# Ionizing radiation response in PBRM1-knockout human 1BR3-hTERT fibroblasts (rows 1–296 of 1780)

PBRM1 (BAF180) is a subunit found only in the PBAF form of the SWI/SNF chromatin remodelling complex, and it is often lost in clear cell renal carcinoma. Knockout fibroblasts were made by CRISPR–Cas9 and compared 48 h after 6 Gy of X-rays with unirradiated knockout cells. After DNA damage, p53 normally induces p21, which lets the DREAM complex repress cell-cycle genes and keeps cells from entering mitosis.

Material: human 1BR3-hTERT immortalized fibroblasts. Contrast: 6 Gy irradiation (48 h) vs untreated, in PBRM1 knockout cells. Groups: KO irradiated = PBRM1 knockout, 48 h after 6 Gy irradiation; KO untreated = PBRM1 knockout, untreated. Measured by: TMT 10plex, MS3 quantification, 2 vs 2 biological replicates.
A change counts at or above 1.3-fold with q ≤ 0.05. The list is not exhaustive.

Of 7394 proteins tested, 941 were higher and 839 lower in “KO irradiated” than in “KO untreated”.

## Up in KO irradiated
symbol	name	fold_change
CEMIP	Cell migration-inducing and hyaluronan-binding protein	11×
PAPPA	Pappalysin-1	6.8×
ABCA1	Phospholipid-transporting ATPase ABCA1	6.6×
CDKN1A	Cyclin-dependent kinase inhibitor 1	6.5×
CTSK	Cathepsin K	5.9×
C1RL	Complement C1r subcomponent-like protein	5.4×
THBD	Thrombomodulin	5.3×
CCN4	CCN family member 4	5.2×
LRP8	Low-density lipoprotein receptor-related protein 8	5.1×
ACP5	Tartrate-resistant acid phosphatase type 5	4.9×
LAMA4	Laminin subunit alpha-4	4.8×
DEPTOR	DEP domain-containing mTOR-interacting protein	4.7×
C1R	Complement C1r subcomponent	4.7×
IGFBP4	Insulin-like growth factor-binding protein 4	4.6×
ARL4C	ADP-ribosylation factor-like protein 4C	4.4×
C1S	Complement C1s subcomponent	4.3×
ANGPTL2	Angiopoietin-related protein 2	4.2×
NID2	Nidogen-2	4×
FDXR	NADPH:adrenodoxin oxidoreductase, mitochondrial	4×
MMP2	72 kDa type IV collagenase	4×
LRRN4CL	LRRN4 C-terminal-like protein	4×
IFI30	Gamma-interferon-inducible lysosomal thiol reductase	3.9×
THBS2	Thrombospondin-2	3.8×
DPP4	Dipeptidyl peptidase 4	3.8×
EEPD1	Endonuclease/exonuclease/phosphatase family domain-containing protein 1	3.5×
CD82	CD82 antigen	3.5×
SOD3	Extracellular superoxide dismutase [Cu-Zn]	3.5×
SLC67A1	Solute carrier family 67 member A1	3.5×
LTBP3	Latent-transforming growth factor beta-binding protein 3	3.4×
TMEM119	Transmembrane protein 119	3.4×
EFEMP1	EGF-containing fibulin-like extracellular matrix protein 1	3.4×
PDCD4	Programmed cell death protein 4	3.4×
DCN	Decorin	3.3×
CA5B	Carbonic anhydrase 5B, mitochondrial	3.2×
CSF1	Macrophage colony-stimulating factor 1	3.1×
TPCN1	Two pore channel protein 1	3.1×
GALNT5	Polypeptide N-acetylgalactosaminyltransferase 5	3.1×
MTSS1	Protein MTSS 1	3.1×
ITGA11	Integrin alpha-11	3.1×
JUNB	Transcription factor JunB	3×
CEBPB	CCAAT/enhancer-binding protein beta	3×
TXNIP	Thioredoxin-interacting protein	3×
PDGFRB	Platelet-derived growth factor receptor beta	3×
PBXIP1	Pre-B-cell leukemia transcription factor-interacting protein 1	2.9×
EFEMP2	EGF-containing fibulin-like extracellular matrix protein 2	2.9×
SERPINE2	Glia-derived nexin	2.9×
MMP14	Matrix metalloproteinase-14	2.9×
TBC1D8	TBC1 domain family member 8	2.9×
SCD	Stearoyl-CoA desaturase	2.9×
MYO1D	Unconventional myosin-Id	2.9×
ACSF2	Medium-chain acyl-CoA ligase ACSF2, mitochondrial	2.9×
FN1	Fibronectin	2.8×
SESN2	Sestrin-2	2.8×
EMILIN1	EMILIN-1	2.8×
MEGF8	Multiple epidermal growth factor-like domains protein 8	2.8×
HBP1	HMG box-containing protein 1	2.8×
TIMP2	Metalloproteinase inhibitor 2	2.8×
CFH	Complement factor H	2.8×
HSPG2	Basement membrane-specific heparan sulfate proteoglycan core protein	2.8×
NMES1	Normal mucosa of esophagus-specific gene 1 protein	2.8×
THBS1	Thrombospondin-1	2.7×
THSD4	Thrombospondin type-1 domain-containing protein 4	2.7×
CTBS	Di-N-acetylchitobiase	2.7×
TMT1A	Thiol S-methyltransferase TMT1A	2.7×
SIDT2	SID1 transmembrane family member 2	2.7×
COLEC12	Collectin-12	2.7×
THBS3	Thrombospondin-3	2.7×
PCMTD1	Protein-L-isoaspartate O-methyltransferase domain-containing protein 1	2.6×
SLC17A5	Sialin	2.6×
PRSS23	Serine protease 23	2.6×
CYP1B1	Cytochrome P450 1B1	2.5×
LUM	Lumican	2.5×
OAS2	2'-5'-oligoadenylate synthase 2	2.5×
TPP1	Tripeptidyl-peptidase 1	2.5×
FBLN1	Fibulin-1	2.5×
TSPAN31	Tetraspanin-31	2.5×
ALDH3B1	Aldehyde dehydrogenase family 3 member B1	2.5×
NEU1	Sialidase-1	2.5×
ARMC9	LisH domain-containing protein ARMC9	2.5×
HSPB7	Heat shock protein beta-7	2.5×
COL16A1	Collagen alpha-1(XVI) chain	2.5×
RIN2	Ras and Rab interactor 2	2.5×
IGFBP7	Insulin-like growth factor-binding protein 7	2.4×
CTSA	Lysosomal protective protein	2.4×
PHLDA3	Pleckstrin homology-like domain family A member 3	2.4×
SGSH	N-sulphoglucosamine sulphohydrolase	2.4×
TCP11L2	T-complex protein 11-like protein 2	2.4×
COL11A1	Collagen alpha-1(XI) chain	2.4×
SIAE	Sialate O-acetylesterase	2.4×
SLC27A1	Long-chain fatty acid transport protein 1	2.4×
FAP	Prolyl endopeptidase FAP	2.4×
TNC	Tenascin	2.3×
PCOLCE	Procollagen C-endopeptidase enhancer 1	2.3×
CTSB	Cathepsin B	2.3×
TRIAP1	TP53-regulated inhibitor of apoptosis 1	2.3×
NPC1	NPC intracellular cholesterol transporter 1	2.3×
CA12	Carbonic anhydrase 12	2.3×
COL12A1	Collagen alpha-1(XII) chain	2.3×
SOD2	Superoxide dismutase [Mn], mitochondrial	2.3×
LRP1	Prolow-density lipoprotein receptor-related protein 1	2.3×
GREM1	Gremlin-1	2.2×
CD109	CD109 antigen	2.2×
ARSA	Arylsulfatase A	2.2×
LGALS3BP	Galectin-3-binding protein	2.2×
DHRS1	Dehydrogenase/reductase SDR family member 1	2.2×
ADA	Adenosine deaminase	2.2×
PSAP	Prosaposin	2.2×
LIPA	Lysosomal acid lipase/cholesteryl ester hydrolase	2.2×
NAGLU	Alpha-N-acetylglucosaminidase	2.2×
CTSL	Procathepsin L	2.2×
CERCAM	Inactive glycosyltransferase 25 family member 3	2.2×
PTN	Pleiotrophin	2.2×
TMEM135	Transmembrane protein 135	2.2×
SCARB1	Scavenger receptor class B member 1	2.2×
RNASET2	Ribonuclease T2	2.2×
COL6A1	Collagen alpha-1(VI) chain	2.2×
APOBEC3C	DNA dC->dU-editing enzyme APOBEC-3C	2.2×
PLBD2	Putative phospholipase B-like 2	2.2×
DDR1	Epithelial discoidin domain-containing receptor 1	2.2×
LPCAT3	Lysophospholipid acyltransferase 5	2.1×
ACSL5	Long-chain-fatty-acid--CoA ligase 5	2.1×
SNX9	Sorting nexin-9	2.1×
COL5A1	Collagen alpha-1(V) chain	2.1×
FADS1	Acyl-CoA (8-3)-desaturase	2.1×
RHOQ	Rho-related GTP-binding protein RhoQ	2.1×
SVIL	Supervillin	2.1×
TAPBPL	Tapasin-related protein	2.1×
CDH10	Cadherin-10	2.1×
SNAP25	Synaptosomal-associated protein 25	2.1×
CYP4V2	Cytochrome P450 4V2	2.1×
P4HA1	Prolyl 4-hydroxylase subunit alpha-1	2.1×
DDB2	DNA damage-binding protein 2	2.1×
IFIT2	Interferon-induced protein with tetratricopeptide repeats 2	2.1×
DPP7	Dipeptidyl peptidase 2	2.1×
GRN	Progranulin	2.1×
AGRN	Agrin	2.1×
TTYH3	Protein tweety homolog 3	2.1×
KRT8	Keratin, type II cytoskeletal 8	2.1×
EPDR1	Mammalian ependymin-related protein 1	2.1×
COL3A1	Collagen alpha-1(III) chain	2.1×
DECR2	Peroxisomal 2,4-dienoyl-CoA reductase [(3E)-enoyl-CoA-producing]	2.1×
MAN2B2	Epididymis-specific alpha-mannosidase	2.1×
EVI2B	Protein EVI2B	2.1×
TGFBI	Transforming growth factor-beta-induced protein ig-h3	2.1×
ITGA2	Integrin alpha-2	2.1×
GNS	N-acetylglucosamine-6-sulfatase	2×
TNFRSF11B	Tumor necrosis factor receptor superfamily member 11B	2×
BTD	Biotinidase	2×

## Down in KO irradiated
gene	protein	fold_change
PCLAF	PCNA-associated factor	20×
FAM111B	Serine protease FAM111B	18×
ORC6	Origin recognition complex subunit 6	9.9×
GMNN	Geminin	9.2×
ATAD2	ATPase family AAA domain-containing protein 2	8.3×
KIF18B	Kinesin-like protein KIF18B	8.1×
UBE2C	Ubiquitin-conjugating enzyme E2 C	7.2×
SLBP	Histone RNA hairpin-binding protein	7×
ASF1B	Histone chaperone ASF1B	6.6×
HELLS	Lymphoid-specific helicase	6.6×
TIPIN	TIMELESS-interacting protein	6.5×
CCNA2	Cyclin-A2	6.4×
SKP2	S-phase kinase-associated protein 2	6×
CDCA5	Sororin	5.9×
BUB1	Mitotic checkpoint serine/threonine-protein kinase BUB1	5.8×
FANCG	Fanconi anemia group G protein	5.5×
KIF22	Kinesin-like protein KIF22	5.4×
TK1	Thymidine kinase, cytosolic	5.3×
ZWINT	Outer kinetochore KNL1 complex subunit ZWINT	5.1×
GINS1	DNA replication complex GINS protein PSF1	5.1×
UBE2T	Ubiquitin-conjugating enzyme E2 T	5×
CLSPN	Claspin	5×
CKAP2L	Cytoskeleton-associated protein 2-like	5×
RRM2	Ribonucleoside-diphosphate reductase subunit M2	5×
ECT2	Protein ECT2	4.9×
C4orf46	Renal cancer differentiation gene 1 protein	4.8×
RAD18	E3 ubiquitin-protein ligase RAD18	4.7×
TPX2	Targeting protein for Xklp2	4.6×
POLA2	DNA polymerase alpha subunit B	4.4×
CHAF1B	Chromatin assembly factor 1 subunit B	4.4×
TYMS	Thymidylate synthase	4.4×
NCAPD3	Condensin-2 complex subunit D3	4.4×
KIFC1	Kinesin-like protein KIFC1	4.3×
FANCI	Fanconi anemia group I protein	4.3×
CHEK1	Serine/threonine-protein kinase Chk1	4.2×
CASP2	Caspase-2	4.2×
MIS18A	Protein Mis18-alpha	4.1×
RBL1	Retinoblastoma-like protein 1	4.1×
MASTL	Serine/threonine-protein kinase greatwall	4×
TIMELESS	Protein timeless homolog	4×
CDC20	Cell division cycle protein 20 homolog	4×
DHFR	Dihydrofolate reductase	4×
NCAPG2	Condensin-2 complex subunit G2	4×
FOXM1	Forkhead box protein M1	3.9×
DNMT1	DNA (cytosine-5)-methyltransferase 1	3.9×
PRIM2	DNA primase large subunit	3.8×
SKA3	Spindle and kinetochore-associated protein 3	3.8×
ANLN	Anillin	3.8×
BRCA1	Breast cancer type 1 susceptibility protein	3.8×
PRIM1	DNA primase small subunit	3.7×
PARP2	Poly [ADP-ribose] polymerase 2	3.7×
CCNB2	G2/mitotic-specific cyclin-B2	3.6×
CDC25B	M-phase inducer phosphatase 2	3.6×
PHF19	PHD finger protein 19	3.6×
RMI1	RecQ-mediated genome instability protein 1	3.6×
GINS3	DNA replication complex GINS protein PSF3	3.6×
CEP78	Centrosomal protein of 78 kDa	3.6×
MCM3	DNA replication licensing factor MCM3	3.6×
SPDL1	Protein Spindly	3.5×
UHRF1	E3 ubiquitin-protein ligase UHRF1	3.5×
GINS4	DNA replication complex GINS protein SLD5	3.5×
RRM1	Ribonucleoside-diphosphate reductase large subunit	3.5×
RB1	Retinoblastoma-associated protein	3.5×
NUSAP1	Nucleolar and spindle-associated protein 1	3.5×
MCM7	DNA replication licensing factor MCM7	3.5×
RMI2	RecQ-mediated genome instability protein 2	3.5×
MCM2	DNA replication licensing factor MCM2	3.5×
SKA1	SKA complex subunit 1	3.4×
SMTN	Smoothelin	3.4×
CDCA2	Cell division cycle-associated protein 2	3.4×
CENPF	Centromere protein F	3.4×
PKMYT1	Membrane-associated tyrosine- and threonine-specific cdc2-inhibitory kinase	3.4×
GTSE1	G2 and S phase-expressed protein 1	3.3×
NCAPH2	Condensin-2 complex subunit H2	3.3×
MCM4	DNA replication licensing factor MCM4	3.3×
FIRRM	FIGNL1-interacting regulator of recombination and mitosis	3.3×
ASPM	Abnormal spindle-like microcephaly-associated protein	3.3×
WEE1	Wee1-like protein kinase	3.3×
MCM6	DNA replication licensing factor MCM6	3.3×
WDHD1	WD repeat and HMG-box DNA-binding protein 1	3.3×
CCNB1	G2/mitotic-specific cyclin-B1	3.2×
NSD2	Histone-lysine N-methyltransferase NSD2	3.2×
BUB1B	Mitotic checkpoint serine/threonine-protein kinase BUB1 beta	3.2×
FANCD2	Fanconi anemia group D2 protein	3.2×
KNSTRN	Small kinetochore-associated protein	3.2×
AURKB	Aurora kinase B	3.2×
BIRC5	Baculoviral IAP repeat-containing protein 5	3.2×
KNL1	Outer kinetochore KNL1 complex subunit KNL1	3.2×
SHCBP1	SHC SH2 domain-binding protein 1	3.1×
MCM5	DNA replication licensing factor MCM5	3.1×
TOPBP1	DNA topoisomerase 2-binding protein 1	3.1×
POLA1	DNA polymerase alpha catalytic subunit	3.1×
CEP85	Centrosomal protein of 85 kDa	3.1×
TACC3	Transforming acidic coiled-coil-containing protein 3	3.1×
FIGNL1	Fidgetin-like protein 1	3.1×
TTK	Dual specificity protein kinase TTK	3.1×
OBI1	ORC ubiquitin ligase 1	3×
CENPP	Centromere protein P	3×
MACIR	Macrophage immunometabolism regulator	3×
MELK	Maternal embryonic leucine zipper kinase	2.9×
UBE2S	Ubiquitin-conjugating enzyme E2 S	2.9×
NAV2	Neuron navigator 2	2.9×
UBR7	Putative E3 ubiquitin-protein ligase UBR7	2.9×
CENPH	Centromere protein H	2.9×
WDR76	WD repeat-containing protein 76	2.9×
PBK	Lymphokine-activated killer T-cell-originated protein kinase	2.8×
DIAPH3	Protein diaphanous homolog 3	2.8×
NFE2L1	Endoplasmic reticulum membrane sensor NFE2L1	2.8×
CENPE	Centromere-associated protein E	2.8×
PRC1	Protein regulator of cytokinesis 1	2.8×
PLK1	Serine/threonine-protein kinase PLK1	2.8×
PRR11	Proline-rich protein 11	2.7×
CDCA8	Borealin	2.7×
POLE4	DNA polymerase epsilon subunit 4	2.7×
KIF11	Kinesin-like protein KIF11	2.7×
KIF2C	Kinesin-like protein KIF2C	2.7×
JUN	Transcription factor Jun	2.7×
CENPK	Centromere protein K	2.7×
JADE1	Protein Jade-1	2.7×
SPAG5	Sperm-associated antigen 5	2.6×
CENPU	Centromere protein U	2.6×
KIF4A	Chromosome-associated kinesin KIF4A	2.6×
AURKA	Aurora kinase A	2.6×
DNAH1	Dynein axonemal heavy chain 1	2.6×
POLE	DNA polymerase epsilon catalytic subunit A	2.6×
KIF18A	Kinesin-like protein KIF18A	2.6×
NFATC2IP	NFATC2-interacting protein	2.6×
INCENP	Inner centromere protein	2.6×
IVNS1ABP	Influenza virus NS1A-binding protein	2.6×
FAM83D	Protein FAM83D	2.6×
CHAF1A	Chromatin assembly factor 1 subunit A	2.6×
RIF1	Telomere-associated protein RIF1	2.5×
CENPT	Centromere protein T	2.5×
MKI67	Proliferation marker protein Ki-67	2.5×
DNAJC9	DnaJ homolog subfamily C member 9	2.5×
HJURP	Holliday junction recognition protein	2.5×
CTNNAL1	Alpha-catulin	2.5×
NUFIP1	FMR1-interacting protein NUFIP1	2.5×
CDK2	Cyclin-dependent kinase 2	2.5×
MCMBP	Mini-chromosome maintenance complex-binding protein	2.5×
MSH6	DNA mismatch repair protein Msh6	2.5×
CEP55	Centrosomal protein of 55 kDa	2.5×
OXTR	Oxytocin receptor	2.5×
ETS1	Protein C-ets-1	2.5×
POLD3	DNA polymerase delta subunit 3	2.5×
HAT1	Histone acetyltransferase type B catalytic subunit	2.4×
KLF16	Krueppel-like factor 16	2.4×
LIG1	DNA ligase 1	2.4×

The p53 target p21 (CDKN1A) rises, as does FDXR, another p53-induced gene. Proteins of DNA replication and mitosis fall sharply, among them PCLAF, geminin, cyclin A2, BUB1, RRM2, TK1 and TPX2, many of them DREAM targets, which fits cell-cycle arrest. Secreted and matrix proteins such as complement C1r and C1s, MMP2, IGFBP4 and thrombospondin-2 rise, consistent with a secretory arrested state; the knockout samples come from two separately derived clones.